## Ribonuclease pancreatic (RNASE1), Homo sapiens

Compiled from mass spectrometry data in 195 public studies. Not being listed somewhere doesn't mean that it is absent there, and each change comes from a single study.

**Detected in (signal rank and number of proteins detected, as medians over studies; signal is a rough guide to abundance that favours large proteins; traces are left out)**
- urine; no. 22 of 730 (15 studies, middle half 14 to 39)
- aqueous humor; no. 56 of 700 (7 studies, 33 to 150)
- vitreous humor; no. 79 of 600 (4 studies, 40 to 120)
- cartilage; no. 83 of 620 (1 study)
- cerebrospinal fluid; no. 91 of 750 (27 studies, middle half 45 to 140)
- articular cartilage deep zone; no. 61 of 99 (1 study)
- sputum; no. 230 of 1400 (2 studies, 120 to 340)
- nucleus pulposus; no. 190 of 830 (1 study)
- seminal plasma; no. 81 of 140 (1 study)
- dentin; no. 75 of 120 (1 study)
- semen; no. 250 of 1300 (2 studies, 38 to 460)
- outer annulus fibrosus; no. 290 of 1500 (1 study)
- inner annulus fibrosus; no. 250 of 970 (1 study)
- NP/inner annulus fibrosus; no. 250 of 990 (1 study)
- amniotic fluid; no. 350 of 1700 (2 studies, 110 to 590)
- bronchoalveolar lavage fluid; no. 350 of 1400 (4 studies, 76 to 580)
- thoracic aorta; no. 800 of 6800 (1 study)
- municipal wastewater influent (microbial community with Homo sapiens); no. 930 of 9000 (1 study)
- follicular fluid; no. 310 of 980 (1 study)
- articular cartilage; no. 280 of 630 (1 study)
- jejunal mucosa; no. 900 of 6400 (1 study)
- nasal secretions; no. 430 of 1400 (1 study)
- bronchoalveolar lavage fluid (Homo sapiens with Severe acute respiratory syndrome coronavirus 2); no. 320 of 720 (1 study)
- lymph node perfusate; no. 470 of 1500 (1 study)
- blood plasma; no. 300 of 550 (6 studies, 180 to 460)
- surgical drain fluid; no. 550 of 1700 (1 study)
- blood serum; no. 290 of 460 (2 studies, 260 to 320)
- synovial fluid; no. 320 of 490 (1 study)
- drain fluid; no. 560 of 1500 (1 study)
- pancreas; no. 740 of 2600 (3 studies, 740 to 760)
- dermal interstitial fluid; no. 530 of 1300 (1 study)
- aortic valve; no. 960 of 3800 (1 study)
- pancreatic tumor; no. 1500 of 8200 (2 studies, 1200 to 1800)
- motor cortex; no. 1000 of 3000 (1 study)
- frontal cortex; no. 1500 of 5500 (2 studies, 1200 to 1800)
- subcutaneous adipose tissue; no. 920 of 1600 (1 study)
- exocrine pancreas parenchyma; no. 1800 of 5900 (1 study)
- sonicate fluid; no. 1000 of 1900 (2 studies, 410 to 1600)
- intestine; no. 1100 of 2200 (1 study)
- microglia; no. 2100 of 7200 (1 study)
- uterine fluid; no. 1200 of 2400 (1 study)
- seminal vesicle; no. 1100 of 1800 (1 study)
- visceral adipose tissue; no. 1000 of 1600 (1 study)
- meninges; no. 1400 of 2800 (2 studies, 1300 to 1600)
- pancreatic islets; no. 1800 of 4100 (2 studies, 1100 to 2500)
- kidney; no. 1600 of 3000 (5 studies, 650 to 3100)
- kidney cortex; no. 2000 of 4600 (2 studies, 1300 to 2600)
- skin; no. 1700 of 3600 (4 studies, 1000 to 2000)
- synovial membrane; no. 2500 of 7000 (1 study)
- entorhinal cortex; no. 2100 of 4800 (1 study)
- pancreatic stroma; no. 2200 of 5300 (1 study)
- carotid artery; no. 1400 of 2200 (1 study)
- OCI-AML3 cells; no. 1700 of 2900 (1 study)
- carotid atherosclerotic plaque; no. 2100 of 4400 (1 study)
- monocyte-derived macrophages; no. 2400 of 5700 (3 studies, 650 to 2800)
- kidney tubules; no. 2400 of 5000 (1 study)
- sperm; no. 2000 of 3300 (4 studies, 720 to 5000)
- cerebral cortex; no. 2600 of 5600 (3 studies, 1900 to 3000)
- hippocampus; no. 2300 of 4200 (1 study)
- jejunal enteroids; no. 2900 of 6700 (1 study)
- colon; no. 2800 of 5800 (2 studies, 2200 to 3300)
- white matter; no. 2200 of 3600 (3 studies, 930 to 4700)
- jejunal enterocytes; no. 3000 of 6200 (1 study)
- skull; no. 2200 of 3300 (1 study)
- lung; no. 3900 of 9800 (2 studies, 1900 to 6000)
- induced hepatocytes; no. 3200 of 5900 (1 study)
- melanoma cells; no. 3200 of 6100 (2 studies, 2300 to 4200)
- breast; no. 3600 of 7300 (1 study)
- colorectal tumor; no. 4200 of 10000 (1 study)
- pleura; no. 3200 of 5500 (1 study)
- heart; no. 2800 of 4200 (1 study)
- esophagus; no. 3400 of 6000 (1 study)
- HUVEC; no. 3700 of 6500 (1 study)
- left atrium; no. 3400 of 5300 (1 study)
- intestinal epithelial cell monolayers; no. 3500 of 5500 (1 study)
- myocardium; no. 3700 of 6000 (1 study)
- kidney tubulointerstitium; no. 4000 of 6800 (1 study)
- A549 cells; no. 4500 of 8200 (1 study)
- enteroids; no. 4200 of 6300 (1 study)
- ovarian tumor; no. 4300 of 6400 (1 study)
- liver sinusoidal endothelial cells; no. 4800 of 6800 (1 study)
- head and neck squamous cell carcinoma tumor; no. 6000 of 9200 (1 study)
- LS180 cells; no. 7500 of 11000 (1 study)

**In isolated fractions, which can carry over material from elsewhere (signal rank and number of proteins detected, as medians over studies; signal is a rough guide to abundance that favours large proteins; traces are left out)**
- colorectal cancer organoids, culture medium; no. 25 of 3700 (1 study)
- aqueous humor, depleted of abundant proteins; no. 20 of 530 (1 study)
- aorta, heparin cation exchange peak; no. 58 of 1900 (1 study)
- cerebrospinal fluid, depleted of abundant proteins; no. 66 of 750 (3 studies, 54 to 82)
- blood plasma, perchloric acid-soluble fraction; no. 80 of 660 (1 study)
- HUVEC, culture medium; no. 180 of 3100 (1 study)
- urine, extracellular vesicles; no. 140 of 1700 (5 studies, 27 to 440)
- amniotic fluid, depleted of abundant proteins (Homo sapiens with Human cytomegalovirus); no. 110 of 960 (1 study)
- articular cartilage explants, culture medium; no. 89 of 460 (1 study)
- cerebrospinal fluid, bead-enriched fraction; no. 160 of 1500 (1 study)
- H3255 cells, culture medium; no. 120 of 840 (1 study)
- osteochondral explant culture medium, culture medium; no. 110 of 450 (1 study)
- synovial fluid, depleted of abundant proteins; no. 97 of 350 (1 study)
- circulating angiogenic cells, culture medium; no. 180 of 1100 (1 study)
- blood plasma, depleted of abundant proteins; no. 300 of 2200 (6 studies, 70 to 730)
- spinal microtissues, culture medium; no. 220 of 830 (1 study)
- wound fluid, peptide fraction (<30 kDa filtrate); no. 240 of 840 (1 study)
- aorta, whole extract; no. 320 of 1200 (1 study)
- cerebrospinal fluid, extracellular vesicles; no. 380 of 1300 (1 study)
- SW480 cells, culture medium; no. 880 of 5100 (1 study)
- LS1034 cells, culture medium; no. 1300 of 5700 (1 study)

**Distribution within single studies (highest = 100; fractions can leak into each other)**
- NCI-H1975 cells culture medium 100, NCI-H1437 cells culture medium 65

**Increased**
- serum from mothers in a mother-infant cohort | delivery vs third trimester of pregnancy | 1.6x (n=22)
- newly synthesized secreted proteins in culture medium of patient-derived colon organoids | microsatellite stable colorectal cancer vs healthy colon | 20x (n=3)
- induced hepatocytes differentiated from human iPSCs in culture vs human induced pluripotent stem cells | induced hepatocytes vs iPSCs, both control | quantified only in iHep control (n=5)
- primary human monocyte-derived macrophages differentiated in vitro from blood CD14+ monocytes | M2a (M-CSF, then IL-4 and IL-13) vs M1 (GM-CSF, then LPS and IFN-γ) | quantified only in M2a (n=4)
- sputum of adults and adolescents | primary ciliary dyskinesia vs cystic fibrosis before therapy | 4.3x (n=29)
- sputum of adults and adolescents | primary ciliary dyskinesia vs cystic fibrosis on elexacaftor/tezacaftor/ivacaftor therapy | 4.1x (n=29)
- human SW1222 colorectal cancer cells | hypoxia vs normoxia, both at pH 7.4 | 2.8x (n=3)
- visceral abdominal adipose tissue of adults | severe obesity vs non-obese controls | 1.7x (n=16)

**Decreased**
- blood plasma of infants | biliary atresia vs healthy controls | 3.1x (n=9)
- serum from infants in a mother-infant cohort | 12 months of age vs 3 months of age | 1.7x (n=22)
- extracellular vesicles released by primary human brain microvascular endothelial cells grown in culture | 50 µM morphine (24 h) vs untreated | 4.8x (n=3)
- cerebrospinal fluid from human donors | 0.1% blood spike-in vs no blood | 1.9x (n=4)
- cerebrospinal fluid from human donors | 1% blood spike-in vs no blood | 9.2x (n=4)
- cerebrospinal fluid from human patients | subarachnoid hemorrhage vs control | 1.7x (n=4)
- conditioned medium of human DiFi colorectal cancer cells | 3D bioreactor vs 2D plate culture, exomeres | 5.7x (n=3)
- conditioned medium of human DiFi colorectal cancer cells | 3D bioreactor vs 2D plate culture, supermeres | 3.5x (n=3)
- microdissected parenchymal regions of pancreas from pancreatic ductal adenocarcinoma patients | neoplastic parenchyma vs histologically healthy acinar parenchyma | 2.7x (n=9)
- human iPSC-derived macrophages (KOLF2 line) differentiated in culture | LPS (24 h) vs unstimulated | 2.1x (n=3)
- human jejunal enteroids derived from adult stem cells | apical-out suspension culture vs Matrigel culture, both in differentiation medium for 6 days | quantified only in Matrigel enteroids (n=4)
- early-stage non-small cell lung cancer tumours | large cell neuroendocrine carcinoma vs adenocarcinoma | 1.4x (n=10)
- serum-free culture medium of human MDA-MB-231 breast cancer cells | palbociclib (7 days) vs DMSO | 1.5x (n=3)
- in vitro polarized macrophages derived from blood monocytes of healthy donors | M1 polarization (LPS + IFN-gamma) vs M2 polarization (IL-4 + IL-13) | quantified only in M2 macrophages (n=3)
- formalin-fixed paraffin-embedded pancreas tissue from people | acinar cell carcinoma vs normal | 20x (n=9)
- formalin-fixed paraffin-embedded pancreas tissue from people | pancreatoblastoma vs normal | 18x (n=9)
- formalin-fixed paraffin-embedded pancreas tissue from people | pancreatic ductal adenocarcinoma vs normal | 11x (n=9)
- human induced pluripotent stem cell-derived retinal pigment epithelium monolayers | 12 h after enzymatic dissociation vs undissociated monolayer | 2x (n=3)
- human induced pluripotent stem cell-derived retinal pigment epithelium monolayers | 48 h after enzymatic dissociation vs undissociated monolayer | 2.1x (n=3)
- full-thickness skin biopsies from leg wounds of healthy older adults | 2 days after wounding vs 1 day after wounding | 3.2x (n=14)
- full-thickness skin biopsies from leg wounds of healthy older adults | 7 days after wounding vs 1 day after wounding | 3.4x (n=14)
- postoperative abdominal drain fluid from patients after pancreatic surgery | postoperative leakage vs no leakage, day 1 after surgery | 2.2x (n=14)
- human UM-Chor1 chordoma cells expressing Cas9 | TBXT-inhibiting DARPin D4 vs control DARPin E3_5, both with non-targeting sgRNA | 2.3x (n=3)
- human UM-Chor1 chordoma cells expressing Cas9 | TBXT-inhibiting DARPin D4 vs control DARPin E3_5, both with IGFBP3 knockout | 4.8x (n=3)
- urine of adult people | CKD stage 3 vs healthy controls | 3.1x (n=6)
- urine of human adults | Crohn's disease vs healthy controls | 3.6x (n=50)
- urine of human adults | Crohn's disease vs ulcerative colitis | 2.5x (n=50)

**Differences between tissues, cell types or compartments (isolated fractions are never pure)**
- guanidine-HCl extracts of thoracic aortic aneurysm tissue from patients | anion exchange late peak vs protein extract | 13x lower (n=4)
- guanidine-HCl extracts of thoracic aortic aneurysm tissue from patients | anion exchange early peak vs protein extract | 11x lower (n=3)
- guanidine-HCl extracts of thoracic aortic aneurysm tissue from patients | heparin cation exchange peak vs protein extract | 16x higher (n=4)
- cortical brain tissue of healthy adult humans | isolated cerebral vessels vs bulk cortical tissue | 8.8x lower (n=4)
- Homo sapiens cerebrospinal fluid | extracellular vesicles vs input CSF | 14x lower (n=2, technical repeats)
- conditioned medium of human DiFi colorectal cancer cells | exomeres vs extracellular vesicle pellet, 2D culture | 4.9x higher (n=3)
- conditioned medium of human DiFi colorectal cancer cells | supermeres vs extracellular vesicle pellet, 2D culture | 8.2x higher (n=3)
- conditioned medium of human DiFi colorectal cancer cells grown in a 3D hollow-fiber bioreactor | non-vesicular fraction vs small EVs | quantified only in Non-vesicular (n=4)
- Homo sapiens | subacromial bursa vs supraspinatus tendon | 4.2x lower (n=7)